# PTST (Protein PTST homolog 3, chloroplastic) in Arabidopsis thaliana

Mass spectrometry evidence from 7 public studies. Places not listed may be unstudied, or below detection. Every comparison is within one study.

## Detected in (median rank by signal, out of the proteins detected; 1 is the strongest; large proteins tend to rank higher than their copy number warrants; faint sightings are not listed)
  seedling	rank 2500 of 5800 (3 studies, 1800 to 4600)
  whole plant	rank 4000 of 7700 (2 studies, 3100 to 5000)
  shoot	rank 3800 of 6100 (2 studies, 3700 to 4000)

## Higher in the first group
  nitrogen starvation vs control with nitrogen, in atg5 knockout — Arabidopsis thaliana plants — 2.4x (n=4)